## Protein composition of basal tears from female wild-type mice (1 to 258 of 1549)

Tear fluid was collected with a fine capillary from the outer corner of the right eye of adult female mice, and each sample pooled two animals of the same sex. The animals were Pax6+/+ controls, sampled at rest with no corneal injury. Mouse tears come mainly from the lacrimal and Harderian glands, with a smaller share from the ocular surface epithelia and from plasma.

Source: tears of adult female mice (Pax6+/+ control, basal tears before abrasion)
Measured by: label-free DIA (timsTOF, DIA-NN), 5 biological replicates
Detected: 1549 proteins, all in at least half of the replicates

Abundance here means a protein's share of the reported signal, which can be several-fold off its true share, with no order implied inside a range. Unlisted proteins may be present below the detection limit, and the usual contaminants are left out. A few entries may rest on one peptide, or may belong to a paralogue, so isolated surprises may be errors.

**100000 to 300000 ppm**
Symbol	Name
Obp1a	Odorant-binding protein 1a
Obp1b	Odorant-binding protein 1b

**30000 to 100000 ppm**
Symbol	Protein name
Ca6	Carbonic anhydrase 6
Dnase1	Deoxyribonuclease-1
Hp	Haptoglobin
Pnliprp1	Inactive pancreatic lipase-related protein 1

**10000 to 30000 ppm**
Gene name	Protein
Aldh3a1	Aldehyde dehydrogenase, dimeric NADP-preferring
Gsto1	Glutathione S-transferase omega-1
Lpo	Lactoperoxidase
Mup4	Major urinary protein 4
Scgb2b2	Secretoglobin family 2B member 2
Scgb2b20	Secretoglobin family 2B member 20
Scgb2b24	Secretoglobin family 2B member 24
Sh3d21	SH3 domain-containing protein 21

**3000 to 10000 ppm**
Gene	Protein
Actb	Actin, cytoplasmic 1
Actbl2	Beta-actin-like protein 2
Agr2	Anterior gradient protein 2 homolog
Gsta4	Glutathione S-transferase A4
Mfge8	Lactadherin
Psap	Prosaposin
Qsox1	Sulfhydryl oxidase 1
S100a6	Protein S100-A6
Tkt	Transketolase

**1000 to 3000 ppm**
Gene	Protein
Anxa2	Annexin A2
Ctsd	Cathepsin D
Dmbt1	Scavenger receptor cysteine-rich domain-containing protein DMBT1
Eef1a1	Elongation factor 1-alpha 1
H2ac4/H2ac6/H2ac7/…	Histone H2A type 1-B
H2bc7/H2bc14/H2bc3/…	Histone H2B type 1-F/J/L
H4c1	Histone H4
Hexb	Beta-hexosaminidase subunit beta
Hspa1b/Hspa1a	Heat shock 70 kDa protein 1B
Igkc	Immunoglobulin kappa constant
Jchain	Immunoglobulin J chain
Leg1	Protein LEG1 homolog
Ltf	Lactotransferrin
Mup20	Major urinary protein 20
Nucb2	Nucleobindin-2
P01878	Ig alpha chain C region
Pigr	Polymeric immunoglobulin receptor
Ppia	Peptidyl-prolyl cis-trans isomerase A
Ppib	Peptidyl-prolyl cis-trans isomerase B
Prdx5	Peroxiredoxin-5, mitochondrial
Prdx6	Peroxiredoxin-6
Psca	Prostate stem cell antigen
Sfn	14-3-3 protein sigma
Stfa1	Stefin-1
Tcn2	Transcobalamin-2
Wfdc12	WAP four-disulfide core domain protein 12

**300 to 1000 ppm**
Gene name	Protein name
A2ml1	Alpha-2-macroglobulin-like protein 1
Acta2/Actg2	Actin, aortic smooth muscle
Actn4	Alpha-actinin-4
Adh1	Alcohol dehydrogenase 1
Adh7	All-trans-retinol dehydrogenase [NAD(+)] ADH7
Akr1b1	Aldo-keto reductase family 1 member B1
Anxa1	Annexin A1
Anxa5	Annexin A5
Anxa8	Annexin A8
Aqp5	Aquaporin-5
Arf3/Arf1	ADP-ribosylation factor 3
Bmp5	Bone morphogenetic protein 5
Bpifb9a	Vomeromodulin
Ca3	Carbonic anhydrase 3
Capg	Macrophage-capping protein
Cbr2	Carbonyl reductase [NADPH] 2
Cdh3	Cadherin-3
Clu	Clusterin
Creg1	Protein CREG1
Crybb1	Beta-crystallin B1
Ctsb	Cathepsin B
Ctsl	Procathepsin L
Cul4b	Cullin-4B
Dnajc3	DnaJ homolog subfamily C member 3
Dstn	Destrin
Eno1	Alpha-enolase
Fabp5	Fatty acid-binding protein 5
Fam3d	Protein FAM3D
Furin	Furin
Ganab	Neutral alpha-glucosidase AB
Gapdh	Glyceraldehyde-3-phosphate dehydrogenase
Ggh	Gamma-glutamyl hydrolase
Gsta3	Glutathione S-transferase A3
Gstm6	Glutathione S-transferase Mu 6
H1-3	Histone H1.3
H3-5/H3c1/H3c2/…	Histone H3.3C
Hsp90ab1	Heat shock protein HSP 90-beta
Hspa13	Heat shock 70 kDa protein 13
Hspa5	Endoplasmic reticulum chaperone BiP
Hspb1	Heat shock protein beta-1
Krt19	Keratin, type I cytoskeletal 19
Ldha	L-lactate dehydrogenase A chain
Lgals3	Galectin-3
Lrrc26	Leucine-rich repeat-containing protein 26
Ly6e	Lymphocyte antigen 6E
Map1b	Microtubule-associated protein 1B
Mdh1	Malate dehydrogenase, cytoplasmic
Muc4	Mucin-4
Mup5	Major urinary protein 5
Myh14	Myosin-14
Nccrp1	F-box only protein 50
Nme2	Nucleoside diphosphate kinase B
Nucb1	Nucleobindin-1
P4hb	Protein disulfide-isomerase
Pam	Peptidyl-glycine alpha-amidating monooxygenase
Pdia3	Protein disulfide-isomerase A3
Pfn1	Profilin-1
Pkm	Pyruvate kinase PKM
Prdx1	Peroxiredoxin-1
Ptgr1	Prostaglandin reductase 1
Ptpn1	Tyrosine-protein phosphatase non-receptor type 1
Rab1a	Ras-related protein Rab-1A
Rbp2	Retinol-binding protein 2
Rnh1	Ribonuclease inhibitor
Rps6ka1	Ribosomal protein S6 kinase alpha-1
S100a11	Protein S100-A11
Serpinb11	Serpin B11
Serpinb5	Serpin B5
Slc25a5	ADP/ATP translocase 2
Tgm2	Protein-glutamine gamma-glutamyltransferase 2
Tuba1a	Tubulin alpha-1A chain
Tuba4a	Tubulin alpha-4A chain
Tubb4b	Tubulin beta-4B chain
Txn	Thioredoxin
Txndc17	Thioredoxin domain-containing protein 17
Ubb/Ubc/Rps27a/…	Polyubiquitin-B
Wdr1	WD repeat-containing protein 1
Ywhaz	14-3-3 protein zeta/delta

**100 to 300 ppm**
Symbol	Protein
Adss2	Adenylosuccinate synthetase isozyme 2
Akr1b7	Aldo-keto reductase family 1 member B7
Akr1b8	Aldose reductase-related protein 2
Akr1c13	Aldo-keto reductase family 1 member C13
Alb	Albumin
Aldh3b2	Aldehyde dehydrogenase family 3 member B2
Aldoa	Fructose-bisphosphate aldolase A
Anpep	Aminopeptidase N
Anxa7	Annexin A7
Arg1	Arginase-1
Arhgdia	Rho GDP-dissociation inhibitor 1
Arpc2	Actin-related protein 2/3 complex subunit 2
Arpc4	Actin-related protein 2/3 complex subunit 4
Atp5f1a	ATP synthase F(1) complex subunit alpha, mitochondrial
Atp6ap1	V-type proton ATPase subunit S1
Calr	Calreticulin
Cap1	Adenylyl cyclase-associated protein 1
Capns1	Calpain small subunit 1
Capzb	F-actin-capping protein subunit beta
Cdc42	Cell division control protein 42 homolog
Ces1d	Carboxylesterase 1D
Chst1	Carbohydrate sulfotransferase 1
Cic	Protein capicua homolog
Ckmt1	Creatine kinase U-type, mitochondrial
Clic1	Chloride intracellular channel protein 1
Cltc	Clathrin heavy chain 1
Cmpk1	UMP-CMP kinase
Cst3	Cystatin-C
Ctnnbl1	Beta-catenin-like protein 1
Ctsz	Cathepsin Z
Dnajb9	DnaJ homolog subfamily B member 9
Dsp	Desmoplakin
Eef1g	Elongation factor 1-gamma
Eef2	Elongation factor 2
Egf	Pro-epidermal growth factor
Eif4a1	Eukaryotic initiation factor 4A-I
Eppk1	Epiplakin
Eps8l2	Epidermal growth factor receptor kinase substrate 8-like protein 2
Evpl	Envoplakin
Ezr	Ezrin
Fth1	Ferritin heavy chain
G6pdx	Glucose-6-phosphate 1-dehydrogenase X
Gal3st2	Galactose-3-O-sulfotransferase 2
Gapdhs	Glyceraldehyde-3-phosphate dehydrogenase, testis-specific
Gda	Guanine deaminase
Gdi2	Rab GDP dissociation inhibitor beta
Grn	Progranulin
Gsta2	Glutathione S-transferase A2
Gstm1	Glutathione S-transferase Mu 1
Gyg1	Glycogenin-1
H1-5	Histone H1.5
Hspa8	Heat shock cognate 71 kDa protein
Hyou1	Hypoxia up-regulated protein 1
Idh1	Isocitrate dehydrogenase [NADP] cytoplasmic
Ifi202	Interferon-activable protein 202
Igkv6-17	Immunoglobulin kappa chain variable 6-17
Isg15	Ubiquitin-like protein ISG15
Jup	Junction plakoglobin
Katnal2	Katanin p60 ATPase-containing subunit A-like 2
Krt7	Keratin, type II cytoskeletal 7
Krt8	Keratin, type II cytoskeletal 8
Ly6g6c	Lymphocyte antigen 6 complex locus protein G6c
Mab21l4	Protein mab-21-like 4
Mal2	Protein MAL2
Man1a1	Mannosyl-oligosaccharide 1,2-alpha-mannosidase IA
Mogs	Mannosyl-oligosaccharide glucosidase
Mug1	Murinoglobulin-1
Mup2	Major urinary protein 2
Myh4	Myosin-4
Myh9	Myosin-9
Myl12b	Myosin regulatory light chain 12B
Myl6	Myosin light polypeptide 6
Ncf2	Neutrophil cytosol factor 2
Ncoa7	Nuclear receptor coactivator 7
Niban2	Protein Niban 2
Nme3	Nucleoside diphosphate kinase 3
Nqo1	NAD(P)H dehydrogenase [quinone] 1
Obp2a	Odorant-binding protein 2a
Os9	Protein OS-9
P01631	Ig kappa chain V-II region 26-10
P01644	Ig kappa chain V-V region HP R16.7
P06330	Ig heavy chain V region AC38 205.12
Park7	Parkinson disease protein 7 homolog
Parpbp	PCNA-interacting partner
Pcbp1	Poly(rC)-binding protein 1
Pdxk	Pyridoxal kinase
Pebp1	Phosphatidylethanolamine-binding protein 1
Pgd	6-phosphogluconate dehydrogenase, decarboxylating
Pgk1	Phosphoglycerate kinase 1
Plet1	Placenta-expressed transcript 1 protein
Pls3	Plastin-3
Pms2	Mismatch repair endonuclease PMS2
Ppl	Periplakin
Prdx2	Peroxiredoxin-2
Prdx4	Peroxiredoxin-4
Psmb1	Proteasome subunit beta type-1
Psme1	Proteasome activator complex subunit 1
Psme2	Proteasome activator complex subunit 2
Pycard	Apoptosis-associated speck-like protein containing a CARD
Pygl	Glycogen phosphorylase, liver form
Rab11b	Ras-related protein Rab-11B
Rab6a	Ras-related protein Rab-6A
Rac1	Ras-related C3 botulinum toxin substrate 1
Ran	GTP-binding nuclear protein Ran
Rhoa	Transforming protein RhoA
S100a10	Protein S100-A10
S100a9	Protein S100-A9
Serpinb1a	Leukocyte elastase inhibitor A
Sh3bgrl3	SH3 domain-binding glutamic acid-rich-like protein 3
Sil1	Nucleotide exchange factor SIL1
Slc25a4	ADP/ATP translocase 1
Smpdl3a	Cyclic GMP-AMP phosphodiesterase SMPDL3A
Sod1	Superoxide dismutase [Cu-Zn]
Tagln2	Transgelin-2
Taldo1	Transaldolase
Tmsb4x	Thymosin beta-4
Tpi1	Triosephosphate isomerase
Tpm1	Tropomyosin alpha-1 chain
Tpp1	Tripeptidyl-peptidase 1
Trim29	Tripartite motif-containing protein 29
Tubb5	Tubulin beta-5 chain
Uba1	Ubiquitin-like modifier-activating enzyme 1
Upk1b	Uroplakin-1b
Urah	5-hydroxyisourate hydrolase
Vat1	Synaptic vesicle membrane protein VAT-1 homolog
Vcp	Transitional endoplasmic reticulum ATPase
Vwa5b1	von Willebrand factor A domain-containing protein 5B1
Wfdc18	WAP four-disulfide core domain protein 18
Ywhab	14-3-3 protein beta/alpha
Ywhae	14-3-3 protein epsilon
Ywhaq	14-3-3 protein theta

Odorant-binding proteins 1a and 1b lead the list, followed by deoxyribonuclease-1, inactive pancreatic lipase-related protein 1 and carbonic anhydrase 6, all typical secreted products of the mouse lacrimal apparatus. Several secretoglobin family 2B members, lactoperoxidase and major urinary protein 4 are also prominent, and immunoglobulin A components (J chain, Ig alpha constant region, polymeric immunoglobulin receptor) are present at lower levels.